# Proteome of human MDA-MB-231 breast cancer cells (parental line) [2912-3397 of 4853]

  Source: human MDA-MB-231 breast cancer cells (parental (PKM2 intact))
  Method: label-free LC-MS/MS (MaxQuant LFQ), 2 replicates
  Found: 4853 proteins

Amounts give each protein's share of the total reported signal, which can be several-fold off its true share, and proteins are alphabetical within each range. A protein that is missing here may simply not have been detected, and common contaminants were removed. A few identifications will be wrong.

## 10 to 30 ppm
AAMP; AASS; ACP2; ADGRL2; AGL; AGPAT5; AGTRAP; AK6; ALG2; ALG8; AMPH; ANKFY1; ANKRD13A; AP3S1; APOBEC3C; APOO; APOOL; APPL1; ARFGAP3; ARMCX3; ARPP19; ARRB1; ARRB2.
ASCC3; ATE1; ATG2A; ATG7; ATP13A3; ATP2B4; ATP6V0A2; ATP6V1D; AURKA; AURKB; BABAM1; BACC1; BAD; BAK1; BCAP29; BCAT1; BCKDK; BCL2L13; BIRC6; BMI1; BMP2K; BNIP3; BNIP3L.
BOD1L1; BRAP; C11orf98; C3; C5orf22; C8orf33; CALCOCO2; CAMK2G; CBL; CC2D1A; CCDC137; CCDC51; CCNH; CCNK; CCS; CD46; CD74; CD99; CDC40; CDC42SE2; CDCA8; CDK12; CDK17.
CDK4; CDK6; CDKAL1; CDS2; CEP290; CERT1; CETN2; CGGBP1; CHAMP1; CHCHD4; CHMP1B; CHMP2A; CHMP6; CHRAC1; CHUK; CLDND1; CNIH1; CNOT10; COA6; COG7; COPS7B; COX17; COX20.
CPSF4; CRAT; CRYZL1; CST3; CUX1; CWC22; CWC27; CYB5A; DAG1; DBT; DCAF7; DCK; DCTN5; DCTN6; DDX49; DENND2B; DHFR; DHODH; DHRS7B; DHX8; DIAPH2; DNM1; DNTTIP1.
DOCK4; DPH5; DPM3; DRG2; DYSF; ECM1; EDC3; EED; EHBP1; EIF4E2; EIF4G3; ELP3; EMC3; EMC7; EMC8; EML2; ENPP1; EPN1; ERBIN; ERI3; ETS1; EXOC2; EXOC5.
EXT2; FADS3; FASTKD2; FDX1; FHIP2A; FNBP1; FNDC3A; FNTA; FOSL2; FSTL1; FTO; FTSJ1; FYCO1; GABPA; GATAD2A; GCDH; GFPT2; GMPPA; GNAI1; GNL3L; GOLGA7; GOLPH3; GOPC.
GPATCH8; GPC4; GPX4; GSK3B; GSTT2B/GSTT2; GSTZ1; GTF2A1; GTF2H4; GTPBP10; GUK1; H6PD; HDDC2; HDGFL3; HECTD1; HELLS; HMBS; HMGA2; HMGN4; HS1BP3; HSDL1; HSF1; HSPA14; IFT25.
IGBP1; IGSF8; IKBKG; IL18; IMPDH1; INPPL1; INTS1; INTS11; INTS13; INTS7; IPO8; ISCU; IST1; ITM2C; KCMF1; KCNAB2; KCTD14; KCTD5; KDELR1; KDM2A; KIF13B; KIF4A; KIRREL1.
KNTC1; KYAT3; LAMB2; LAMTOR3; LAMTOR5; LARS2; LCLAT1; LGALS8; LIG1; LIG3; LIPA; LLGL1; LRBA; LRP10; LRRC8C; LSM14A; LSS; MAD2L1; MADD; MAIP1; MAN1B1; MAOA; MAP4K4.
MAPK3; MAPRE2; MARCHF5; MCRIP1; ME1; MEA1; MED15; MED20; METTL13; MGLL; MICU1; MID1; MIDEAS; MINPP1; MLKL; MNAT1; MOB4; MON2; MPC2; MPDU1; MPG; MRI1; MRPL14.
MRPL17; MRPL21; MRPL41; MRPL53; MRPL54; MRPL58; MRPS10; MRPS11; MRPS12; MRPS14; MRPS16; MRPS18A; MRPS21; MRPS28; MRPS6; MSRA; MT-ND5; MTCL1; MTIF2; MVK; MYLK; NAA20; NACC1.
NCBP2AS2; NDFIP1; NDUFB5; NDUFB7; NDUFB8; NDUFC2/NDUFC2-KCTD14; NDUFS7; NEDD4; NEK7; NELFA; NELFE; NFYA; NLN; NME3; NOA1; NOL3; NR2F2; NR3C1; NRAS; NRBP1; NSA2; NSUN5; NT5C.
NT5DC3; NUBP1; NUBP2; NUDT1; NUDT19; NUDT4/NUDT11/NUDT10; NXT1; OCIAD1; ODR4; OPTN; ORC3; ORC4; OS9; OSBPL11; OTULIN; PAK4; PARP4; PFN2; PGM2L1; PIK3C2A; PIK3C3; PIK3R4; PIP4K2A.
PITHD1; PLBD2; PLS1; PMVK; PNPLA4; POLD3; POLE3; POM121C/POM121; PPIG; PPIL3; PPIL4; PPP1R7; PPP1R9B; PPP2R1B; PPP2R5E; PPWD1; PRC1; PRCC; PRKAB1; PRKRA; PRMT3; PRPF38A; PSEN1.
PTDSS1; PTGR2; PTPN2; PTPRE; PTPRM; PYGM; QRSL1; RAB12; RAB22A; RAB27A; RALB; RAMAC; RAP2C/RAP2A; RBBP5; RBBP6; RBKS; RBM12B; RBM27; RBM34; RBMXL1; RECQL; RELL1; RHBDF2.
RHOF; RIMOC1; RMDN3; RNASEH2A; RNASEH2B; RNASEH2C; RNF149; RNF169; RP2; RPE; RPF1; RPIA; RPRD1A; RRAGC; RRP15; RSBN1; RSRC2; RTCA; RTF2; RWDD1; RXRB/RXRA/RXRG; SCRN2; SDSL.
SEPTIN6; SEPTIN8; SETD7; SFSWAP; SHMT1; SLC25A32; SLC38A1; SLC43A3; SMYD3; SNRNP27; SNX17; SNX4; SNX8; SP1; SPEN; SPG21; SPPL2A; SPRYD4; SRFBP1; STAT6; STRN3; STUB1; STX16.
SUZ12; SYNJ2BP; TAX1BP1; TBC1D23; TBCC; TBK1; TCEAL3/TCEAL6/TCEAL5; TFPI; THADA; THYN1; TIMM23/TIMM23B; TJAP1; TK1; TM9SF1; TMA7; TMEM11; TMEM126A; TMEM132A; TMEM181; TMEM209; TMEM256; TMEM30A; TMEM87A.
TOMM20; TOMM5; TP53BP2; TRAPPC3; TRMT61A; TSPAN14; TTC27; TUSC3; TXNRD2; UACA; UBE2A; UBE2R2; UBE2S; UBE2T; UBE4A; UBE4B; UBQLN2; UFC1; UFSP2; UTP11; UTP23; UTP25; VAMP7.
VIRMA; VPS25; VPS33B; VPS4A; VPS4B; VTI1B; WASF2; WASHC5; WASL; WDR48; WDR55; WDR6; WDR70; WNK1; WRAP53; XPO4; XRCC1; YIPF3; YJU2; ZC3HAV1L; ZC3HC1; ZFAND3; ZFP91.
ZNF217; ZNF22; ZNF598.